## Macaca mulatta FLNA Filamin A [F7GCM2]

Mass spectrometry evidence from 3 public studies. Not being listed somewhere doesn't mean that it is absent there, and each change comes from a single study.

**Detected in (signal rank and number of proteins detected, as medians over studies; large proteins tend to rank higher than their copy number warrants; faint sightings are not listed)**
• aortic arch; rank 9 of 4800 (1 study)
• femoral vein; rank 12 of 3300 (1 study)
• carotid artery; rank 14 of 4500 (1 study)
• cecum; rank 18 of 6500 (1 study)
• femoral artery; rank 15 of 3500 (1 study)
• stomach; rank 24 of 6600 (1 study)
• ileocecum; rank 23 of 5300 (1 study)
• duodenum; rank 26 of 5900 (1 study)
• uterus; rank 24 of 4800 (1 study)
• fallopian tube; rank 31 of 6400 (1 study)
• ovary; rank 42 of 4400 (1 study)
• lung; rank 55 of 6200 (1 study)
• spleen; rank 98 of 6400 (1 study)
• thyroid gland; rank 88 of 5000 (1 study)
• skin of back; rank 110 of 5300 (1 study)
• thymus; rank 180 of 6800 (1 study)
• adrenal gland; rank 210 of 7100 (1 study)
• facial skin; rank 150 of 3400 (1 study)
• skeletal muscle; rank 130 of 2000 (1 study)
• kidney; rank 300 of 5900 (1 study)
• heart; rank 350 of 3300 (1 study)
• pituitary gland; rank 540 of 7200 (1 study)
• pancreas; rank 680 of 5300 (1 study)
• liver; rank 740 of 4900 (1 study)
• hypothalamus; rank 1400 of 6100 (1 study)
• hippocampus; rank 1500 of 5800 (1 study)
• frontal pole; rank 1800 of 6000 (1 study)
• supramarginal gyrus; rank 2100 of 6200 (1 study)
• superior temporal gyrus; rank 2800 of 6000 (1 study)

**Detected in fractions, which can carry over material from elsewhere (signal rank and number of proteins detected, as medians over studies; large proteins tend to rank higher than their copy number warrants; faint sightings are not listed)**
• lens nucleus, water-insoluble fraction; rank 42 of 270 (1 study)
• amniotic fluid, depleted of abundant proteins; rank 200 of 1300 (1 study)

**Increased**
• lens nucleus of female rhesus macaques | water-insoluble vs water-soluble fraction, young | 2.4-fold (n=4)